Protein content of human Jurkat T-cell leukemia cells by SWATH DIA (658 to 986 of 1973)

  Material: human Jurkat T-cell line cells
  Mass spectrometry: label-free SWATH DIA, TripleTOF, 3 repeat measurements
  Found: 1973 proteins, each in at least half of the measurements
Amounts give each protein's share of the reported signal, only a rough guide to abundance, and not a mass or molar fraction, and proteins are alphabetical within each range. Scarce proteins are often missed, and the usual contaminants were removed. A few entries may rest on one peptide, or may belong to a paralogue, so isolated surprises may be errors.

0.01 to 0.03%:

| gene | accession | name |
| --- | --- | --- |
| ABHD10 | Q9NUJ1 | Palmitoyl-protein thioesterase ABHD10, mitochondrial |
| ABRACL | Q9P1F3 | Costars family protein ABRACL |
| ACOT13 | Q9NPJ3 | Acyl-coenzyme A thioesterase 13 |
| ACTN4 | O43707 | Alpha-actinin-4 |
| ACTR1A | P61163 | Alpha-centractin |
| ACTR2 | P61160 | Actin-related protein 2 |
| AGFG1 | P52594 | Arf-GAP domain and FG repeat-containing protein 1 |
| AIFM1 | O95831 | Apoptosis-inducing factor 1, mitochondrial |
| AKR1A1 | P14550 | Aldo-keto reductase family 1 member A1 |
| AKR7A2 | O43488 | Aflatoxin B1 aldehyde reductase member 2 |
| ALDH18A1 | P54886 | Delta-1-pyrroline-5-carboxylate synthase |
| ANXA2 | P07355 | Annexin A2 |
| APBB1IP | Q7Z5R6 | Amyloid beta A4 precursor protein-binding family B member 1-interacting protein |
| ARCN1 | P48444 | Coatomer subunit delta |
| ARHGAP45 | Q92619 | Rho GTPase-activating protein 45 |
| ARHGEF1 | Q92888 | Rho guanine nucleotide exchange factor 1 |
| ARPC1B | O15143 | Actin-related protein 2/3 complex subunit 1B |
| ASS1 | P00966 | Argininosuccinate synthase |
| ATL3 | Q6DD88 | Atlastin-3 |
| ATP1A1 | P05023 | Sodium/potassium-transporting ATPase subunit alpha-1 |
| ATP2A3 | Q93084 | Sarcoplasmic/endoplasmic reticulum calcium ATPase 3 |
| ATP5MG | O75964 | ATP synthase F(0) complex subunit g, mitochondrial |
| BACC1 | Q8IXM2 | BPTF-associated chromatin complex component 1 |
| BANF1 | O75531 | Barrier-to-autointegration factor |
| BDH2 | Q9BUT1 | Dehydrogenase/reductase SDR family member 6 |
| BRI3BP | Q8WY22 | BRI3-binding protein |
| CAB39 | Q9Y376 | Calcium-binding protein 39 |
| CALU | O43852 | Calumenin |
| CAMK4 | Q16566 | Calcium/calmodulin-dependent protein kinase type IV |
| CAT | P04040 | Catalase |
| CBFB | Q13951 | Core-binding factor subunit beta |
| CCDC6 | Q16204 | Coiled-coil domain-containing protein 6 |
| CCT4 | P50991 | T-complex protein 1 subunit delta |
| CD2 | P06729 | T-cell surface antigen CD2 |
| CD247 | P20963 | T-cell surface glycoprotein CD3 zeta chain |
| CD2BP2 | O95400 | CD2 antigen cytoplasmic tail-binding protein 2 |
| CDK11B | P21127 | Cyclin-dependent kinase 11B |
| CDK9 | P50750 | Cyclin-dependent kinase 9 |
| CGGBP1 | Q9UFW8 | CGG triplet repeat-binding protein 1 |
| CHMP1A | Q9HD42 | Charged multivesicular body protein 1a |
| CHMP4B | Q9H444 | Charged multivesicular body protein 4b |
| CHTOP | Q9Y3Y2 | Chromatin target of PRMT1 protein |
| CISD2 | Q8N5K1 | CDGSH iron-sulfur domain-containing protein 2 |
| CLIP1 | P30622 | CAP-Gly domain-containing linker protein 1 |
| CLPB | Q9H078 | Mitochondrial disaggregase |
| CMPK1 | P30085 | UMP-CMP kinase |
| COG5 | Q9UP83 | Conserved oligomeric Golgi complex subunit 5 |
| COPS3 | Q9UNS2 | COP9 signalosome complex subunit 3 |
| COPS4 | Q9BT78 | COP9 signalosome complex subunit 4 |
| CPOX | P36551 | Oxygen-dependent coproporphyrinogen-III oxidase, mitochondrial |
| CPSF6 | Q16630 | Cleavage and polyadenylation specificity factor subunit 6 |
| CSDE1 | O75534 | Cold shock domain-containing protein E1 |
| CTNNBL1 | Q8WYA6 | Beta-catenin-like protein 1 |
| CTPS1 | P17812 | CTP synthase 1 |
| CTSC | P53634 | Dipeptidyl peptidase 1 |
| CUL3 | Q13618 | Cullin-3 |
| CWC15 | Q9P013 | Spliceosome-associated protein CWC15 homolog |
| CYC1 | P08574 | Cytochrome c1, heme protein, mitochondrial |
| DCPS | Q96C86 | m7GpppX diphosphatase |
| DDX1 | Q92499 | ATP-dependent RNA helicase DDX1 |
| DDX23 | Q9BUQ8 | Probable ATP-dependent RNA helicase DDX23 |
| DDX41 | Q9UJV9 | Probable ATP-dependent RNA helicase DDX41 |
| DDX46 | Q7L014 | Probable ATP-dependent RNA helicase DDX46 |
| DEF6 | Q9H4E7 | Differentially expressed in FDCP 6 homolog |
| DHX30 | Q7L2E3 | ATP-dependent RNA helicase DHX30 |
| DLAT | P10515 | Dihydrolipoyllysine-residue acetyltransferase component of pyruvate dehydrogenase complex, mitochondrial |
| DLST | P36957 | Dihydrolipoyllysine-residue succinyltransferase component of 2-oxoglutarate dehydrogenase complex, mitochondrial |
| DNAJA1 | P31689 | DnaJ homolog subfamily A member 1 |
| DNAJA2 | O60884 | DnaJ homolog subfamily A member 2 |
| DNAJA3 | Q96EY1 | DnaJ homolog subfamily A member 3, mitochondrial |
| DNAJC7 | Q99615 | DnaJ homolog subfamily C member 7 |
| DNMT1 | P26358 | DNA (cytosine-5)-methyltransferase 1 |
| DSTN | P60981 | Destrin |
| DTYMK | P23919 | Thymidylate kinase |
| EEF1E1 | O43324 | Eukaryotic translation elongation factor 1 epsilon-1 |
| EIF3A | Q14152 | Eukaryotic translation initiation factor 3 subunit A |
| EIF3D | O15371 | Eukaryotic translation initiation factor 3 subunit D |
| EIF3E | P60228 | Eukaryotic translation initiation factor 3 subunit E |
| EIF3I | Q13347 | Eukaryotic translation initiation factor 3 subunit I |
| EIF3M | Q7L2H7 | Eukaryotic translation initiation factor 3 subunit M |
| EIF4A2 | Q14240 | Eukaryotic initiation factor 4A-II |
| EIF4E | P06730 | Eukaryotic translation initiation factor 4E |
| ELF1 | P32519 | ETS-related transcription factor Elf-1 |
| EMD | P50402 | Emerin |
| ENY2 | Q9NPA8 | Transcription and mRNA export factor ENY2 |
| EPRS1 | P07814 | Bifunctional glutamate/proline--tRNA ligase |
| ERLIN2 | O94905 | Erlin-2 |
| ERO1A | Q96HE7 | ERO1-like protein alpha |
| ERP44 | Q9BS26 | Endoplasmic reticulum resident protein 44 |
| ETHE1 | O95571 | Persulfide dioxygenase ETHE1, mitochondrial |
| FAF1 | Q9UNN5 | FAS-associated factor 1 |
| FAM120A | Q9NZB2 | Constitutive coactivator of PPAR-gamma-like protein 1 |
| FAM133B | Q5BKY9 | Protein FAM133B |
| FDFT1 | P37268 | Squalene synthase |
| FH | P07954 | Fumarate hydratase, mitochondrial |
| FHIP2A | Q5W0V3 | FHF complex subunit HOOK interacting protein 2A |
| FKBP5 | Q13451 | Peptidyl-prolyl cis-trans isomerase FKBP5 |
| GALNT2 | Q10471 | Polypeptide N-acetylgalactosaminyltransferase 2 |
| GDI1 | P31150 | Rab GDP dissociation inhibitor alpha |
| GGCT | O75223 | Gamma-glutamylcyclotransferase |
| GIMAP1 | Q8WWP7 | GTPase IMAP family member 1 |
| GLUL | P15104 | Glutamine synthetase |
| GMPPB | Q9Y5P6 | Mannose-1-phosphate guanylyltransferase catalytic subunit beta |
| GNAI2 | P04899 | Guanine nucleotide-binding protein G(i) subunit alpha-2 |
| GNAI3 | P08754 | Guanine nucleotide-binding protein G(i) subunit alpha-3 |
| GNL1 | P36915 | Guanine nucleotide-binding protein-like 1 |
| GNS | P15586 | N-acetylglucosamine-6-sulfatase |
| GORASP2 | Q9H8Y8 | Golgi reassembly-stacking protein 2 |
| GRB2 | P62993 | Growth factor receptor-bound protein 2 |
| GRK2 | P25098 | Beta-adrenergic receptor kinase 1 |
| GRSF1 | Q12849 | G-rich sequence factor 1 |
| GSK3B | P49841 | Glycogen synthase kinase-3 beta |
| GSPT2 | Q8IYD1 | Eukaryotic peptide chain release factor GTP-binding subunit ERF3B |
| GUK1 | Q16774 | Guanylate kinase |
| HADHB | P55084 | Trifunctional enzyme subunit beta, mitochondrial |
| HCFC1 | P51610 | Host cell factor 1 |
| HDGFL3 | Q9Y3E1 | Hepatoma-derived growth factor-related protein 3 |
| HDLBP | Q00341 | Vigilin |
| HELLS | Q9NRZ9 | Lymphoid-specific helicase |
| HEXB | P07686 | Beta-hexosaminidase subunit beta |
| HGS | O14964 | Hepatocyte growth factor-regulated tyrosine kinase substrate |
| HK2 | P52789 | Hexokinase-2 |
| HMGN1 | P05114 | Non-histone chromosomal protein HMG-14 |
| HMOX2 | P30519 | Heme oxygenase 2 |
| HNRNPA0 | Q13151 | Heterogeneous nuclear ribonucleoprotein A0 |
| HNRNPR | O43390 | Heterogeneous nuclear ribonucleoprotein R |
| HNRNPUL2 | Q1KMD3 | Heterogeneous nuclear ribonucleoprotein U-like protein 2 |
| HPGD | P15428 | 15-hydroxyprostaglandin dehydrogenase [NAD(+)] |
| HSD17B4 | P51659 | Peroxisomal multifunctional enzyme type 2 |
| HUWE1 | Q7Z6Z7 | E3 ubiquitin-protein ligase HUWE1 |
| IDH3B | O43837 | Isocitrate dehydrogenase [NAD] subunit beta, mitochondrial |
| IGF2BP3 | O00425 | Insulin-like growth factor 2 mRNA-binding protein 3 |
| IK | Q13123 | Protein Red |
| IMPA1 | P29218 | Inositol monophosphatase 1 |
| ISOC1 | Q96CN7 | Isochorismatase domain-containing protein 1 |
| IST1 | P53990 | IST1 homolog |
| IVD | P26440 | Isovaleryl-CoA dehydrogenase, mitochondrial |
| IWS1 | Q96ST2 | Protein IWS1 homolog |
| JPT2 | Q9H910 | Jupiter microtubule associated homolog 2 |
| KCNAB2 | Q13303 | Voltage-gated potassium channel subunit beta-2 |
| KDM2A | Q9Y2K7 | Lysine-specific demethylase 2A |
| KHSRP | Q92945 | Far upstream element-binding protein 2 |
| KIAA1143 | Q96AT1 | Uncharacterized protein KIAA1143 |
| KIDINS220 | Q9ULH0 | Kinase D-interacting substrate of 220 kDa |
| KIF2C | Q99661 | Kinesin-like protein KIF2C |
| KIF5B | P33176 | Kinesin-1 heavy chain |
| KLC1 | Q07866 | Kinesin light chain 1 |
| LANCL1 | O43813 | Glutathione S-transferase LANCL1 |
| LARP1 | Q6PKG0 | La-related protein 1 |
| LCP2 | Q13094 | Lymphocyte cytosolic protein 2 |
| LETM1 | O95202 | Mitochondrial proton/calcium exchanger protein |
| LMAN2 | Q12907 | Vesicular integral-membrane protein VIP36 |
| LMNA | P02545 | Prelamin-A/C |
| LRPPRC | P42704 | Leucine-rich PPR motif-containing protein, mitochondrial |
| LZIC | Q8WZA0 | Protein LZIC |
| MAGOHB | Q96A72 | Protein mago nashi homolog 2 |
| MAP2K1 | Q02750 | Dual specificity mitogen-activated protein kinase kinase 1 |
| MAP3K20 | Q9NYL2 | Mitogen-activated protein kinase kinase kinase 20 |
| MARS1 | P56192 | Methionine--tRNA ligase, cytoplasmic |
| MAT2A | P31153 | S-adenosylmethionine synthase isoform type-2 |
| MAT2B | Q9NZL9 | Methionine adenosyltransferase 2 subunit beta |
| MCM2 | P49736 | DNA replication licensing factor MCM2 |
| MCM5 | P33992 | DNA replication licensing factor MCM5 |
| MCM7 | P33993 | DNA replication licensing factor MCM7 |
| MCTS1 | Q9ULC4 | Malignant T-cell-amplified sequence 1 |
| MEAF6 | Q9HAF1 | Chromatin modification-related protein MEAF6 |
| MPP1 | Q00013 | 55 kDa erythrocyte membrane protein |
| MRPL48 | Q96GC5 | Large ribosomal subunit protein mL48 |
| MRPS28 | Q9Y2Q9 | Small ribosomal subunit protein bS1m |
| MRPS31 | Q92665 | Small ribosomal subunit protein mS31 |
| MSI2 | Q96DH6 | RNA-binding protein Musashi homolog 2 |
| MT2A | P02795 | Metallothionein-2 |
| MYEF2 | Q9P2K5 | Myelin expression factor 2 |
| NAA15 | Q9BXJ9 | N-alpha-acetyltransferase 15, NatA auxiliary subunit |
| NACA2 | Q9H009 | Nascent polypeptide-associated complex subunit alpha-2 |
| NAP1L1 | P55209 | Nucleosome assembly protein 1-like 1 |
| NAPA | P54920 | Alpha-soluble NSF attachment protein |
| NCLN | Q969V3 | BOS complex subunit NCLN |
| NDUFA5 | Q16718 | NADH dehydrogenase [ubiquinone] 1 alpha subcomplex subunit 5 |
| NEDD8 | Q15843 | Ubiquitin-like protein NEDD8 |
| NEK7 | Q8TDX7 | Serine/threonine-protein kinase Nek7 |
| NFKB1 | P19838 | Nuclear factor NF-kappa-B p105 subunit |
| NHP2 | Q9NX24 | H/ACA ribonucleoprotein complex subunit 2 |
| NIPSNAP1 | Q9BPW8 | Protein NipSnap homolog 1 |
| NOA1 | Q8NC60 | Nitric oxide-associated protein 1 |
| NOMO1 | Q15155 | BOS complex subunit NOMO1 |
| NONO | Q15233 | Non-POU domain-containing octamer-binding protein |
| NOP10 | Q9NPE3 | H/ACA ribonucleoprotein complex subunit 3 |
| NOP16 | Q9Y3C1 | Nucleolar protein 16 |
| NOP2 | P46087 | 28S rRNA (cytosine(4447)-C(5))-methyltransferase |
| NQO2 | P16083 | Ribosyldihydronicotinamide dehydrogenase [quinone] |
| NSA2 | O95478 | Ribosome biogenesis protein NSA2 homolog |
| NSDHL | Q15738 | Sterol-4-alpha-carboxylate 3-dehydrogenase, decarboxylating |
| NSFL1C | Q9UNZ2 | NSFL1 cofactor p47 |
| NUMA1 | Q14980 | Nuclear mitotic apparatus protein 1 |
| OSGEP | Q9NPF4 | tRNA N6-adenosine threonylcarbamoyltransferase |
| OSTF1 | Q92882 | Osteoclast-stimulating factor 1 |
| OTUD5 | Q96G74 | OTU domain-containing protein 5 |
| PABPC4 | Q13310 | Polyadenylate-binding protein 4 |
| PACSIN2 | Q9UNF0 | Protein kinase C and casein kinase substrate in neurons protein 2 |
| PAICS | P22234 | Bifunctional phosphoribosylaminoimidazole carboxylase/phosphoribosylaminoimidazole succinocarboxamide synthetase |
| PCBP3 | P57721 | Poly(rC)-binding protein 3 |
| PDCD6IP | Q8WUM4 | Programmed cell death 6-interacting protein |
| PDE4DIP | Q5VU43 | Myomegalin |
| PDHB | P11177 | Pyruvate dehydrogenase E1 component subunit beta, mitochondrial |
| PDIA6 | Q15084 | Protein disulfide-isomerase A6 |
| PDS5A | Q29RF7 | Sister chromatid cohesion protein PDS5 homolog A |
| PDS5B | Q9NTI5 | Sister chromatid cohesion protein PDS5 homolog B |
| PES1 | O00541 | Pescadillo homolog |
| PFAS | O15067 | Phosphoribosylformylglycinamidine synthase |
| PHF5A | Q7RTV0 | PHD finger-like domain-containing protein 5A |
| PIN4 | Q9Y237 | Peptidyl-prolyl cis-trans isomerase NIMA-interacting 4 |
| PIP4K2A | P48426 | Phosphatidylinositol 5-phosphate 4-kinase type-2 alpha |
| PLCG1 | P19174 | 1-phosphatidylinositol 4,5-bisphosphate phosphodiesterase gamma-1 |
| PLIN3 | O60664 | Perilipin-3 |
| PMPCA | Q10713 | Mitochondrial-processing peptidase subunit alpha |
| PNP | P00491 | Purine nucleoside phosphorylase |
| POLR2E | P19388 | DNA-directed RNA polymerases I, II, and III subunit RPABC1 |
| PPA2 | Q9H2U2 | Inorganic pyrophosphatase 2, mitochondrial |
| PPIH | O43447 | Peptidyl-prolyl cis-trans isomerase H |
| PPME1 | Q9Y570 | Protein phosphatase methylesterase 1 |
| PPP1R14B | Q96C90 | Protein phosphatase 1 regulatory subunit 14B |
| PPP2R1B | P30154 | Serine/threonine-protein phosphatase 2A 65 kDa regulatory subunit A beta isoform |
| PPP6R1 | Q9UPN7 | Serine/threonine-protein phosphatase 6 regulatory subunit 1 |
| PRDX3 | P30048 | Thioredoxin-dependent peroxide reductase, mitochondrial |
| PRKAB1 | Q9Y478 | 5'-AMP-activated protein kinase subunit beta-1 |
| PRKAR1A | P10644 | cAMP-dependent protein kinase type I-alpha regulatory subunit |
| PRMT1 | Q99873 | Protein arginine N-methyltransferase 1 |
| PRPF19 | Q9UMS4 | Pre-mRNA-processing factor 19 |
| PRPF3 | O43395 | U4/U6 small nuclear ribonucleoprotein Prp3 |
| PRPF4 | O43172 | U4/U6 small nuclear ribonucleoprotein Prp4 |
| PRPF6 | O94906 | Pre-mRNA-processing factor 6 |
| PRPSAP1 | Q14558 | Phosphoribosyl pyrophosphate synthase-associated protein 1 |
| PRPSAP2 | O60256 | Phosphoribosyl pyrophosphate synthase-associated protein 2 |
| PRRC2C | Q9Y520 | Protein PRRC2C |
| PSMB4 | P28070 | Proteasome subunit beta type-4 |
| PSMB6 | P28072 | Proteasome subunit beta type-6 |
| PSMB9 | P28065 | Proteasome subunit beta type-9 |
| PSMD12 | O00232 | 26S proteasome non-ATPase regulatory subunit 12 |
| PSMD6 | Q15008 | 26S proteasome non-ATPase regulatory subunit 6 |
| PSMD9 | O00233 | 26S proteasome non-ATPase regulatory subunit 9 |
| PSMG2 | Q969U7 | Proteasome assembly chaperone 2 |
| PYCR2 | Q96C36 | Pyrroline-5-carboxylate reductase 2 |
| RAB14 | P61106 | Ras-related protein Rab-14 |
| RAB6A | P20340 | Ras-related protein Rab-6A |
| RANGAP1 | P46060 | Ran GTPase-activating protein 1 |
| RARS1 | P54136 | Arginine--tRNA ligase, cytoplasmic |
| RASAL3 | Q86YV0 | RAS protein activator like-3 |
| RBBP7 | Q16576 | Histone-binding protein RBBP7 |
| RBM15 | Q96T37 | RNA-binding protein 15 |
| RBM25 | P49756 | RNA-binding protein 25 |
| RBM28 | Q9NW13 | RNA-binding protein 28 |
| RBM8A | Q9Y5S9 | RNA-binding protein 8A |
| RFC2 | P35250 | Replication factor C subunit 2 |
| RING1 | Q06587 | E3 ubiquitin-protein ligase RING1 |
| RNH1 | P13489 | Ribonuclease inhibitor |
| RO60 | P10155 | RNA-binding protein RO60 |
| ROCK1 | Q13464 | Rho-associated protein kinase 1 |
| RPIA | P49247 | Ribose-5-phosphate isomerase |
| RPLP2 | P05387 | Large ribosomal subunit protein P2 |
| RPRD1B | Q9NQG5 | Regulation of nuclear pre-mRNA domain-containing protein 1B |
| RPS5 | P46782 | Small ribosomal subunit protein uS7 |
| RRM2 | P31350 | Ribonucleoside-diphosphate reductase subunit M2 |
| RRP12 | Q5JTH9 | RRP12-like protein |
| RTF1 | Q92541 | RNA polymerase-associated protein RTF1 homolog |
| RTF2 | Q9BY42 | Replication termination factor 2 |
| SAR1A | Q9NR31 | Small COPII coat GTPase SAR1A |
| SCAF8 | Q9UPN6 | SR-related and CTD-associated factor 8 |
| SEC61B | P60468 | Protein transport protein Sec61 subunit beta |
| SF3A2 | Q15428 | Splicing factor 3A subunit 2 |
| SF3A3 | Q12874 | Splicing factor 3A subunit 3 |
| SH2D1A | O60880 | SH2 domain-containing protein 1A |
| SH3KBP1 | Q96B97 | SH3 domain-containing kinase-binding protein 1 |
| SKP1 | P63208 | S-phase kinase-associated protein 1 |
| SMAP | O00193 | Small acidic protein |
| SMARCA4 | P51532 | SWI/SNF-related matrix-associated actin-dependent regulator of chromatin subfamily A member 4 |
| SMNDC1 | O75940 | Survival of motor neuron-related-splicing factor 30 |
| SNCG | O76070 | Gamma-synuclein |
| SNX2 | O60749 | Sorting nexin-2 |
| SNX5 | Q9Y5X3 | Sorting nexin-5 |
| SNX6 | Q9UNH7 | Sorting nexin-6 |
| SORD | Q00796 | Sorbitol dehydrogenase |
| SPCS1 | Q9Y6A9 | Signal peptidase complex subunit 1 |
| SRP68 | Q9UHB9 | Signal recognition particle subunit SRP68 |
| SRRM1 | Q8IYB3 | Serine/arginine repetitive matrix protein 1 |
| STAT1 | P42224 | Signal transducer and activator of transcription 1-alpha/beta |
| STK26 | Q9P289 | Serine/threonine-protein kinase 26 |
| STK4 | Q13043 | Serine/threonine-protein kinase 4 |
| STOML2 | Q9UJZ1 | Stomatin-like protein 2, mitochondrial |
| SUMO2 | P61956 | Small ubiquitin-related modifier 2 |
| SUPT16H | Q9Y5B9 | FACT complex subunit SPT16 |
| SUPT5H | O00267 | Transcription elongation factor SPT5 |
| TAF9 | Q16594 | Transcription initiation factor TFIID subunit 9 |
| TARDBP | Q13148 | TAR DNA-binding protein 43 |
| TIGAR | Q9NQ88 | Fructose-2,6-bisphosphatase TIGAR |
| TIMM13 | Q9Y5L4 | Mitochondrial import inner membrane translocase subunit Tim13 |
| TIMM50 | Q3ZCQ8 | Mitochondrial import inner membrane translocase subunit TIM50 |
| TLN1 | Q9Y490 | Talin-1 |
| TMCO1 | Q9UM00 | Calcium load-activated calcium channel |
| TMED7 | Q9Y3B3 | Transmembrane emp24 domain-containing protein 7 |
| TMX1 | Q9H3N1 | Thioredoxin-related transmembrane protein 1 |
| TOMM70 | O94826 | Mitochondrial import receptor subunit TOM70 |
| TOP2B | Q02880 | DNA topoisomerase 2-beta |
| TP53BP1 | Q12888 | TP53-binding protein 1 |
| TRAV8-4 | P01737 | T cell receptor alpha variable 8-4 |
| TRBC1 | P01850 | T cell receptor beta constant 1 |
| TUBG1 | P23258 | Tubulin gamma-1 chain |
| TWF2 | Q6IBS0 | Twinfilin-2 |
| TXNL1 | O43396 | Thioredoxin-like protein 1 |
| UBA3 | Q8TBC4 | NEDD8-activating enzyme E1 catalytic subunit |
| UBE2M | P61081 | NEDD8-conjugating enzyme Ubc12 |
| UBE2N | P61088 | Ubiquitin-conjugating enzyme E2 N |
| UFM1 | P61960 | Ubiquitin-fold modifier 1 |
| UPF1 | Q92900 | Regulator of nonsense transcripts 1 |
| USP14 | P54578 | Ubiquitin carboxyl-terminal hydrolase 14 |
| USP5 | P45974 | Ubiquitin carboxyl-terminal hydrolase 5 |
| USP7 | Q93009 | Ubiquitin carboxyl-terminal hydrolase 7 |
| VBP1 | P61758 | Prefoldin subunit 3 |
| VPS25 | Q9BRG1 | Vacuolar protein-sorting-associated protein 25 |
| WBP11 | Q9Y2W2 | WW domain-binding protein 11 |
| WBP2 | Q969T9 | WW domain-binding protein 2 |
| YLPM1 | P49750 | YLP motif-containing protein 1 |
| YTHDF2 | Q9Y5A9 | YTH domain-containing family protein 2 |
| ZC3H11A | O75152 | Zinc finger CCCH domain-containing protein 11A |
| ZC3H18 | Q86VM9 | Zinc finger CCCH domain-containing protein 18 |
| ZC3HAV1 | Q7Z2W4 | Zinc finger CCCH-type antiviral protein 1 |
| ZC3HAV1L | Q96H79 | Zinc finger CCCH-type antiviral protein 1-like |
| ZFR | Q96KR1 | Zinc finger RNA-binding protein |
| ZNF706 | Q9Y5V0 | Zinc finger protein 706 |